Title: RAB34, Ras-related protein Rab-34, Bos taurus [A0A3Q1LX70]

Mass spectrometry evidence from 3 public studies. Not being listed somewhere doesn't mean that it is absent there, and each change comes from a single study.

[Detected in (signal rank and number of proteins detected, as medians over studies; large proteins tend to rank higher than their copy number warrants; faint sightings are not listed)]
  granulosa cells — no. 2300 of 4100 (1 study)
  myoblasts — no. 2700 of 4800 (1 study)
  kidney — no. 3600 of 5200 (1 study)